## T-complex protein 1 subunit eta (cct7.L) in Xenopus laevis [A0A1L8HSP3]

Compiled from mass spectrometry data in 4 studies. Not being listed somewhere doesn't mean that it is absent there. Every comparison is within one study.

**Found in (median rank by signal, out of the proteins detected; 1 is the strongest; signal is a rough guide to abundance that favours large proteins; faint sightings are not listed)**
* oocytes: #82 of 5100 (1 study)
* animal cap blastomeres: #100 of 740 (1 study)
* D11 blastomere: #120 of 430 (1 study)

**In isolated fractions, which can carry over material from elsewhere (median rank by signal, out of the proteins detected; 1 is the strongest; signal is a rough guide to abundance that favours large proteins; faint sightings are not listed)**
* egg extract, sucrose gradient fraction: #23 of 2000 (1 study)
* D11 blastomere, aspirated subcellular portion: #150 of 1200 (1 study)